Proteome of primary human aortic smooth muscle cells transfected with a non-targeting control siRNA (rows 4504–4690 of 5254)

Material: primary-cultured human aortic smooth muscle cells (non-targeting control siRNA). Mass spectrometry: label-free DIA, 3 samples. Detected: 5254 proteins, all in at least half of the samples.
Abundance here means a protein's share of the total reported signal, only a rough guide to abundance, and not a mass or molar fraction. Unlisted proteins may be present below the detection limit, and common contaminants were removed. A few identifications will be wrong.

4504. ILKAP Integrin-linked kinase-associated serine/threonine phosphatase 2C [Q9H0C8]	10 ppm
4505. TRAFD1 TRAF-type zinc finger domain-containing protein 1 [O14545]	10 ppm
4506. RIOK3 Serine/threonine-protein kinase RIO3 [O14730]	10 ppm
4507. PGBD3 PiggyBac transposable element-derived protein 3 [Q8N328]	10 ppm
4508. RFC2 Replication factor C subunit 2 [P35250]	10 ppm
4509. TPST1 Protein-tyrosine sulfotransferase 1 [O60507]	10 ppm
4510. CAMK1 Calcium/calmodulin-dependent protein kinase type 1 [Q14012]	10 ppm
4511. GEMIN2 Gem-associated protein 2 [O14893]	10 ppm
4512. CUL5 Cullin-5 [Q93034]	10 ppm
4513. CRNKL1 Crooked neck-like protein 1 [Q9BZJ0]	10 ppm
4514. SPEN Msx2-interacting protein [Q96T58]	10 ppm
4515. CHCHD6 MICOS complex subunit MIC25 [Q9BRQ6]	10 ppm
4516. NDUFB5 NADH dehydrogenase [ubiquinone] 1 beta subcomplex subunit 5, mitochondrial [O43674]	10 ppm
4517. TBC1D8 TBC1 domain family member 8 [O95759]	10 ppm
4518. WDR3 WD repeat-containing protein 3 [Q9UNX4]	10 ppm
4519. VPS53 Vacuolar protein sorting-associated protein 53 homolog [Q5VIR6]	10 ppm
4520. MEPCE 7SK snRNA methylphosphate capping enzyme [Q7L2J0]	10 ppm
4521. MRPL15 Large ribosomal subunit protein uL15m [Q9P015]	10 ppm
4522. SESN2 Sestrin-2 [P58004]	10 ppm
4523. NTMT1 N-terminal Xaa-Pro-Lys N-methyltransferase 1 [Q9BV86]	10 ppm
4524. DAXX Death domain-associated protein 6 [Q9UER7]	10 ppm
4525. SPAST Spastin [Q9UBP0]	10 ppm
4526. PAFAH1B3 Platelet-activating factor acetylhydrolase IB subunit alpha1 [Q15102]	10 ppm
4527. NUF2 Kinetochore protein Nuf2 [Q9BZD4]	10 ppm
4528. PAPOLB Poly(A) polymerase beta [Q9NRJ5]	10 ppm
4529. ANXA8L1 Annexin A8-like protein 1 [Q5VT79]	10 ppm
4530. COPZ2 Coatomer subunit zeta-2 [Q9P299]	10 ppm
4531. TBC1D2 TBC1 domain family member 2A [Q9BYX2]	10 ppm
4532. ZBTB7A Zinc finger and BTB domain-containing protein 7A [O95365]	10 ppm
4533. MBOAT7 Membrane-bound acylglycerophosphatidylinositol O-acyltransferase MBOAT7 [Q96N66]	10 ppm
4534. TBC1D4 TBC1 domain family member 4 [O60343]	10 ppm
4535. BIN3 Bridging integrator 3 [Q9NQY0]	10 ppm
4536. GNAL Guanine nucleotide-binding protein G(olf) subunit alpha [P38405]	10 ppm
4537. SAMHD1 Deoxynucleoside triphosphate triphosphohydrolase SAMHD1 [Q9Y3Z3]	10 ppm
4538. WAPL Wings apart-like protein homolog [Q7Z5K2]	9.9 ppm
4539. COX20 Cytochrome c oxidase assembly protein COX20, mitochondrial [Q5RI15]	9.9 ppm
4540. ASCC2 Activating signal cointegrator 1 complex subunit 2 [Q9H1I8]	9.9 ppm
4541. RCC1L RCC1-like G exchanging factor-like protein [Q96I51]	9.9 ppm
4542. MTCL2 Microtubule cross-linking factor 2 [O94964]	9.9 ppm
4543. PLXNA1 Plexin-A1 [Q9UIW2]	9.9 ppm
4544. TIA1 Cytotoxic granule associated RNA binding protein TIA1 [P31483]	9.9 ppm
4545. CERT1 Ceramide transfer protein [Q9Y5P4]	9.9 ppm
4546. TTC28 Tetratricopeptide repeat protein 28 [Q96AY4]	9.9 ppm
4547. MGAT5 Alpha-1,6-mannosylglycoprotein 6-beta-N-acetylglucosaminyltransferase A [Q09328]	9.9 ppm
4548. CHCHD2P9 Putative coiled-coil-helix-coiled-coil-helix domain-containing protein CHCHD2P9, mitochondrial [Q5T1J5]	9.9 ppm
4549. DCAKD Dephospho-CoA kinase domain-containing protein [Q8WVC6]	9.9 ppm
4550. FIBP Acidic fibroblast growth factor intracellular-binding protein [O43427]	9.8 ppm
4551. PRRX1 Paired mesoderm homeobox protein 1 [P54821]	9.8 ppm
4552. CAVIN2 Caveolae-associated protein 2 [O95810]	9.8 ppm
4553. DCAF8 DDB1- and CUL4-associated factor 8 [Q5TAQ9]	9.8 ppm
4554. COMMD10 COMM domain-containing protein 10 [Q9Y6G5]	9.8 ppm
4555. MTX2 Metaxin-2 [O75431]	9.8 ppm
4556. TRIM24 Transcription intermediary factor 1-alpha [O15164]	9.8 ppm
4557. QRICH1 Transcriptional regulator QRICH1 [Q2TAL8]	9.8 ppm
4558. NAA30 N-alpha-acetyltransferase 30 [Q147X3]	9.8 ppm
4559. USP19 Ubiquitin carboxyl-terminal hydrolase 19 [O94966]	9.8 ppm
4560. LIPA Lysosomal acid lipase/cholesteryl ester hydrolase [P38571]	9.8 ppm
4561. PLGRKT Plasminogen receptor (KT) [Q9HBL7]	9.8 ppm
4562. GRK2 Beta-adrenergic receptor kinase 1 [P25098]	9.8 ppm
4563. SEPHS2 Selenide, water dikinase 2 [Q99611]	9.8 ppm
4564. GALNT4 Polypeptide N-acetylgalactosaminyltransferase 4 [Q8N4A0]	9.7 ppm
4565. BRD2 Bromodomain-containing protein 2 [P25440]	9.7 ppm
4566. TRAPPC5 Trafficking protein particle complex subunit 5 [Q8IUR0]	9.7 ppm
4567. WIPI2 WD repeat domain phosphoinositide-interacting protein 2 [Q9Y4P8]	9.7 ppm
4568. NUMB Protein numb homolog [P49757]	9.7 ppm
4569. ACYP1 Acylphosphatase-1 [P07311]	9.7 ppm
4570. NFIX Nuclear factor 1 X-type [Q14938]	9.7 ppm
4571. CIAO3 Cytosolic iron-sulfur assembly component 3 [Q9H6Q4]	9.7 ppm
4572. PAM Peptidyl-glycine alpha-amidating monooxygenase [P19021]	9.7 ppm
4573. MTCL1 Microtubule cross-linking factor 1 [Q9Y4B5]	9.6 ppm
4574. TSR2 Pre-rRNA-processing protein TSR2 homolog [Q969E8]	9.6 ppm
4575. SPPL2B Signal peptide peptidase-like 2B [Q8TCT7]	9.6 ppm
4576. SLC4A7 Sodium bicarbonate cotransporter 3 [Q9Y6M7]	9.6 ppm
4577. RBM19 Probable RNA-binding protein 19 [Q9Y4C8]	9.6 ppm
4578. MFN2 Mitofusin-2 [O95140]	9.6 ppm
4579. TRAM2 Translocating chain-associated membrane protein 2 [Q15035]	9.6 ppm
4580. ATP8B1 Phospholipid-transporting ATPase IC [O43520]	9.6 ppm
4581. GCFC2 Intron Large complex component GCFC2 [P16383]	9.6 ppm
4582. SETD2 Histone-lysine N-methyltransferase SETD2 [Q9BYW2]	9.6 ppm
4583. SIRT1 NAD-dependent protein deacetylase sirtuin-1 [Q96EB6]	9.5 ppm
4584. JUND Transcription factor JunD [P17535]	9.5 ppm
4585. PRKAB1 5'-AMP-activated protein kinase subunit beta-1 [Q9Y478]	9.5 ppm
4586. SPNS1 Protein spinster homolog 1 [Q9H2V7]	9.5 ppm
4587. SELENOT Thioredoxin reductase-like selenoprotein T [P62341]	9.5 ppm
4588. RAB43 Ras-related protein Rab-43 [Q86YS6]	9.5 ppm
4589. SMURF2 E3 ubiquitin-protein ligase SMURF2 [Q9HAU4]	9.5 ppm
4590. FEZ1 Fasciculation and elongation protein zeta-1 [Q99689]	9.4 ppm
4591. PPP1R37 Protein phosphatase 1 regulatory subunit 37 [O75864]	9.4 ppm
4592. CDK18 Cyclin-dependent kinase 18 [Q07002]	9.4 ppm
4593. DIMT1 Dimethyladenosine transferase [Q9UNQ2]	9.4 ppm
4594. PARG Poly(ADP-ribose) glycohydrolase [Q86W56]	9.4 ppm
4595. BNIP1 Vesicle transport protein SEC20 [Q12981]	9.4 ppm
4596. TOR1B Torsin-1B [O14657]	9.4 ppm
4597. TMEM126A Transmembrane protein 126A [Q9H061]	9.4 ppm
4598. COX7A2L Cytochrome c oxidase subunit 7A2-like, mitochondrial [O14548]	9.4 ppm
4599. ITPRIPL2 Inositol 1,4,5-trisphosphate receptor-interacting protein-like 2 [Q3MIP1]	9.3 ppm
4600. TFPI Tissue factor pathway inhibitor [P10646]	9.3 ppm
4601. NFATC4 Nuclear factor of activated T-cells, cytoplasmic 4 [Q14934]	9.3 ppm
4602. RB1 Retinoblastoma-associated protein [P06400]	9.3 ppm
4603. STK11IP Serine/threonine-protein kinase 11-interacting protein [Q8N1F8]	9.3 ppm
4604. POLR1B DNA-directed RNA polymerase I subunit RPA2 [Q9H9Y6]	9.3 ppm
4605. SLIT3 Slit homolog 3 protein [O75094]	9.3 ppm
4606. PLXNA4 Plexin-A4 [Q9HCM2]	9.3 ppm
4607. TGOLN2 Trans-Golgi network integral membrane protein 2 [O43493]	9.3 ppm
4608. SNX16 Sorting nexin-16 [P57768]	9.3 ppm
4609. CFAP36 Cilia- and flagella-associated protein 36 [Q96G28]	9.3 ppm
4610. NRP1 Neuropilin-1 [O14786]	9.3 ppm
4611. HSD17B8 (3R)-3-hydroxyacyl-CoA dehydrogenase [Q92506]	9.3 ppm
4612. TBRG4 FAST kinase domain-containing protein 4 [Q969Z0]	9.3 ppm
4613. PTPRG Receptor-type tyrosine-protein phosphatase gamma [P23470]	9.2 ppm
4614. PHPT1 14 kDa phosphohistidine phosphatase [Q9NRX4]	9.2 ppm
4615. BIRC6 Dual E2 ubiquitin-conjugating enzyme/E3 ubiquitin-protein ligase BIRC6 [Q9NR09]	9.2 ppm
4616. TRAF7 E3 ubiquitin-protein ligase TRAF7 [Q6Q0C0]	9.2 ppm
4617. WDR46 WD repeat-containing protein 46 [O15213]	9.2 ppm
4618. SNX33 Sorting nexin-33 [Q8WV41]	9.2 ppm
4619. KIF3B Kinesin-like protein KIF3B [O15066]	9.2 ppm
4620. ACOX3 Peroxisomal acyl-coenzyme A oxidase 3 [O15254]	9.2 ppm
4621. NAV3 Neuron navigator 3 [Q8IVL0]	9.2 ppm
4622. BUD13 BUD13 homolog [Q9BRD0]	9.2 ppm
4623. IFIT5 Interferon-induced protein with tetratricopeptide repeats 5 [Q13325]	9.2 ppm
4624. ATRN Attractin [O75882]	9.2 ppm
4625. CISD1 CDGSH iron-sulfur domain-containing protein 1 [Q9NZ45]	9.2 ppm
4626. SYNGR2 Synaptogyrin-2 [O43760]	9.1 ppm
4627. DBR1 Lariat debranching enzyme [Q9UK59]	9.1 ppm
4628. PATL1 Protein PAT1 homolog 1 [Q86TB9]	9.1 ppm
4629. NAPRT Nicotinate phosphoribosyltransferase [Q6XQN6]	9.1 ppm
4630. TSEN34 tRNA-splicing endonuclease subunit Sen34 [Q9BSV6]	9.1 ppm
4631. OSBPL3 Oxysterol-binding protein-related protein 3 [Q9H4L5]	9.1 ppm
4632. FOXO3 Forkhead box protein O3 [O43524]	9.1 ppm
4633. HINT3 Adenosine 5'-monophosphoramidase HINT3 [Q9NQE9]	9.1 ppm
4634. GLMN Glomulin [Q92990]	9.1 ppm
4635. TNIP1 TNFAIP3-interacting protein 1 [Q15025]	9 ppm
4636. MYO1F Unconventional myosin-If [O00160]	9 ppm
4637. HERC2 E3 ubiquitin-protein ligase HERC2 [O95714]	9 ppm
4638. NDUFAF1 Complex I intermediate-associated protein 30, mitochondrial [Q9Y375]	9 ppm
4639. NAT1 Arylamine N-acetyltransferase 1 [P18440]	9 ppm
4640. RAC2 Ras-related C3 botulinum toxin substrate 2 [P15153]	9 ppm
4641. BAZ1A Bromodomain adjacent to zinc finger domain protein 1A [Q9NRL2]	9 ppm
4642. NUP155 Nuclear pore complex protein Nup155 [O75694]	9 ppm
4643. PPAN Suppressor of SWI4 1 homolog [Q9NQ55]	9 ppm
4644. LIMS1 LIM and senescent cell antigen-like-containing domain protein 1 [P48059]	9 ppm
4645. OCC1 Overexpressed in colon carcinoma 1 protein [Q8TAD7]	9 ppm
4646. THEM4 Acyl-coenzyme A thioesterase THEM4 [Q5T1C6]	9 ppm
4647. PTGR3 Prostaglandin reductase 3 [Q8N4Q0]	9 ppm
4648. MCMBP Mini-chromosome maintenance complex-binding protein [Q9BTE3]	9 ppm
4649. FAM162A Protein FAM162A [Q96A26]	8.9 ppm
4650. PIK3CA Phosphatidylinositol 4,5-bisphosphate 3-kinase catalytic subunit alpha isoform [P42336]	8.9 ppm
4651. MPP1 55 kDa erythrocyte membrane protein [Q00013]	8.9 ppm
4652. NID1 Nidogen-1 [P14543]	8.9 ppm
4653. NSUN5 28S rRNA (cytosine-C(5))-methyltransferase [Q96P11]	8.9 ppm
4654. TRIM16 Tripartite motif-containing protein 16 [O95361]	8.9 ppm
4655. CHCHD5 Coiled-coil-helix-coiled-coil-helix domain-containing protein 5 [Q9BSY4]	8.9 ppm
4656. HEATR5A HEAT repeat-containing protein 5A [Q86XA9]	8.9 ppm
4657. SNX8 Sorting nexin-8 [Q9Y5X2]	8.9 ppm
4658. MYL6B Myosin light chain 6B [P14649]	8.9 ppm
4659. NDC80 Kinetochore protein NDC80 homolog [O14777]	8.9 ppm
4660. GPR89B Golgi pH regulator B [P0CG08]	8.9 ppm
4661. BST1 ADP-ribosyl cyclase/cyclic ADP-ribose hydrolase 2 [Q10588]	8.9 ppm
4662. WRN Bifunctional 3'-5' exonuclease/ATP-dependent helicase WRN [Q14191]	8.9 ppm
4663. F8A1 40-kDa huntingtin-associated protein [P23610]	8.9 ppm
4664. KIN DNA/RNA-binding protein KIN17 [O60870]	8.8 ppm
4665. TRIM65 E3 ubiquitin-protein ligase TRIM65 [Q6PJ69]	8.8 ppm
4666. GTF2E1 General transcription factor IIE subunit 1 [P29083]	8.8 ppm
4667. ERCC2 General transcription and DNA repair factor IIH helicase subunit XPD [P18074]	8.8 ppm
4668. ANO10 Anoctamin-10 [Q9NW15]	8.8 ppm
4669. TARBP1 tRNA (guanosine(18)-2'-O)-methyltransferase TARBP1 [Q13395]	8.8 ppm
4670. FTL Ferritin light chain [P02792]	8.8 ppm
4671. HIP1 Huntingtin-interacting protein 1 [O00291]	8.8 ppm
4672. FNBP4 Formin-binding protein 4 [Q8N3X1]	8.8 ppm
4673. CCNDBP1 Cyclin-D1-binding protein 1 [O95273]	8.8 ppm
4674. EPB41L5 Band 4.1-like protein 5 [Q9HCM4]	8.8 ppm
4675. INTS14 Integrator complex subunit 14 [Q96SY0]	8.8 ppm
4676. PRRX2 Paired mesoderm homeobox protein 2 [Q99811]	8.7 ppm
4677. NSUN4 5-cytosine rRNA methyltransferase NSUN4 [Q96CB9]	8.7 ppm
4678. AP4S1 AP-4 complex subunit sigma-1 [Q9Y587]	8.7 ppm
4679. IRAK4 Interleukin-1 receptor-associated kinase 4 [Q9NWZ3]	8.7 ppm
4680. EXOG Nuclease EXOG, mitochondrial [Q9Y2C4]	8.7 ppm
4681. NELFB Negative elongation factor B [Q8WX92]	8.7 ppm
4682. FDX2 Ferredoxin-2, mitochondrial [Q6P4F2]	8.7 ppm
4683. MCM3AP Germinal-center associated nuclear protein [O60318]	8.7 ppm
4684. ZZEF1 Zinc finger ZZ-type and EF-hand domain-containing protein 1 [O43149]	8.6 ppm
4685. ARF5 ADP-ribosylation factor 5 [P84085]	8.6 ppm
4686. MRPS12 Small ribosomal subunit protein uS12m [O15235]	8.6 ppm
4687. RABL2B Rab-like protein 2B [Q9UNT1]	8.6 ppm
4688. KANK1 KN motif and ankyrin repeat domain-containing protein 1 [Q14678]	8.6 ppm
4689. MIPEP Mitochondrial intermediate peptidase [Q99797]	8.5 ppm
4690. KCTD16 BTB/POZ domain-containing protein KCTD16 [Q68DU8]	8.5 ppm